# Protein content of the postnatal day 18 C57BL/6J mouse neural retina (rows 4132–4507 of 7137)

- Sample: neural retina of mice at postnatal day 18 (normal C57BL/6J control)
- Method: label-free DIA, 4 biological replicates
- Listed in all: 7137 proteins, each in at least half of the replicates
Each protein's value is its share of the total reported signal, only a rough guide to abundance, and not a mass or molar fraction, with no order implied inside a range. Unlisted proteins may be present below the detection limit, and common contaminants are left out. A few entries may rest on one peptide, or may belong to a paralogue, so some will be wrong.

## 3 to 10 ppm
- Abcb8
- Abcg2
- Abraxas2
- Acbd6
- Adhfe1
- Aff4
- Agr2
- Ahsg
- Akap10
- Akt2
- Alg12
- Alg9
- Alpl
- Anpep
- Aprt
- Arfgef3
- Arg2
- Arhgap32
- Arhgef12
- Arih2
- Arl2bp
- Armh3
- Asic2
- Aspscr1
- Atp9b
- Aup1
- B3galt6
- B3gat3
- Bcl2l2
- Bloc1s1
- Bnip1
- Brms1l
- Bsdc1
- C2cd2
- Ca3
- Cabp1
- Card19
- Castor2
- Cbl
- Cbx6
- Ccdc25
- Ccdc51
- Ccdc85c
- Ccnk
- Cdc34
- Cdk6
- Cdk7
- Cdr2
- Cep55
- Cert1
- Ciao2b
- Ckap2
- Clcn7
- Cldnd1
- Clec16a
- Cnbp
- Cntf
- Cntn4
- Cog2
- Col9a2
- Crtac1
- Crtc1
- Ctdspl2
- Cux1
- Cyb5r1
- Cyld
- Cyth2
- D3Ertd751e
- Daam1
- Dcc
- Dctn6
- Ddhd1
- Ddx20
- Deaf1
- Dennd5a
- Dhrs13
- Dimt1
- Dmwd
- Dnttip2
- Dock1
- Dpp8
- Dtnb
- Dyrk1a
- Dzip3
- Ebf3
- Ebna1bp2
- Eef1e1
- Ehbp1
- Ehd2
- Elapor1
- Elapor2
- Epc2
- Epm2a
- Ercc3
- Espn
- Evl
- Exosc5
- Fads2
- Fam133b
- Fbxo21
- Fbxo38
- Fbxw11
- Fga
- Fgd4
- Fkbp10
- Flad1
- Flot1
- Fnbp4
- Foxk2
- Frmd5
- Fsd1l
- Galm
- Gatb
- Gc
- Gdap1
- Gfra2
- Ggt1
- Glb1l2
- Glrb
- Gmppa
- Gng3
- Gngt2
- Gnl2
- Gnpnat1
- Golga1
- Golm2
- Gpr158
- Gprasp2
- Grcc10
- Grik1
- Hdac3
- Hdhd3
- Hdhd5
- Hexb
- Hexim2
- Homer2
- Htra1
- Hycc2
- Ift140
- Ift27
- Ikzf5
- Inpp5k
- Ints15
- Isg20l2
- Itch
- Jam3
- Katnal1
- Kcnc2
- Kcnj13
- Kcnma1
- Kctd15
- Kdelr1
- Kdm4a
- Kif21b
- Klhl22
- Klhl36
- Krr1
- Lama4
- Lgmn
- Lgr4
- Limch1
- Lmf2
- Lsm14b
- Lxn
- Lyrm4
- Maea
- Maged1
- Magee1
- Magi2
- Man1b1
- Map3k4
- Mapk10
- Mcfd2
- Med30
- Men1
- Micu1
- Mks1
- Mocs2
- Mphosph8
- Mras
- Mre11
- Mrpl11
- Mrpl2
- Mrpl22
- Mrpl30
- Mrpl40
- Mrpl44
- Mrps28
- Mrps9
- Mtmr3
- Mvd
- Myl9
- Naa20
- Nck1
- Ncoa2
- Ndfip1
- Ndufaf7
- Nes
- Neurod4
- Ngef
- Nlgn1
- Nln
- Nme7
- Nmt2
- Nol7
- Nphp4
- Npr2
- Nrbp2
- Nt5m
- Ntng1
- Nudt9
- Nvl
- Nxn
- Odr4
- Osbpl6
- Pacsin3
- Pak4
- Pcm1
- Pdlim4
- Pdzd11
- Pex19
- Phf20l1
- Phf23
- Phf5a
- Pi4kb
- Pias4
- Pik3c2a
- Pip5k1a
- Pkhd1l1
- Pkn1
- Plaat3
- Plekho2
- Plppr2
- Plxnb1
- Plxnc1
- Poglut2
- Poglut3
- Polr3f
- Pomt1
- Pomt2
- Pou2f1
- Ppcdc
- Ppm1l
- Ppp1r12c
- Ppp1r37
- Ppp2r5b
- Ppp6r2
- Prkag1
- Prkcd
- Prmt8
- Prxl2b
- Pten
- Ptprn2
- Q5EBG8 (Uncharacterized protein C1orf50 homolog)
- Q8VCE4 (Uncharacterized protein C9orf40 homolog)
- Rab27a
- Rab2b
- Rabac1
- Rabep2
- Rabggtb
- Rabl6
- Rad50
- Ramac
- Ranbp9
- Rapgef4
- Rassf5
- Rbck1
- Rbpms2
- Rcl1
- Rdh10
- Reep2
- Reep5
- Rela
- Retreg2
- Rgs20
- Rgs7bp
- Rhog
- Rif1
- Rps6ka4
- Rsbn1
- Sbspon
- Scaf8
- Scfd2
- Sco2
- Sdhaf2
- Sdk2
- Sec61a2
- Selenon
- Setd1a
- Sigmar1
- Sipa1l3
- Slc12a6
- Slc12a9
- Slc1a1
- Slc1a4
- Slc23a2
- Slc25a1
- Slc25a10
- Slc25a13
- Slc25a35
- Slc30a1
- Slc4a4
- Slc5a7
- Slc9a1
- Slirp
- Slit1
- Smarcc1
- Smc5
- Smg1
- Snf8
- Sp4
- Spag7
- Spats2
- Spcs3
- Spin1
- Spryd4
- Srgap2
- St18
- Svil
- Svip
- Tacc1
- Taf8
- Taok1
- Tatdn1
- Tbc1d9b
- Tbcd
- Tbce
- Tcf20
- Tdp1
- Telo2
- Ten1
- Thtpa
- Tmem168
- Tmem237
- Tmem259
- Tmem30a
- Tmem41a
- Tns3
- Trim25
- Trmt1
- Trmt1l
- Tsc1
- Tsr1
- Tstd3
- Ttc39c
- Ttc9
- Txndc15
- Txndc9
- Ubr3
- Unc13b
- Urm1
- Usp19
- Usp34
- Usp8
- Vps13a
- Washc1
- Wdr46
- Wdr89
- Wipi2
- Wnk1
- Wrap53
- Wwox
- Xiap
- Xpc
- Xxylt1
- Ybx3
- Yme1l1
- Zc3h15
- Zc3hc1
- Zhx2
- Znf143
- Znf462
- Znf687
- Znf787
- Znfx1
- Zyx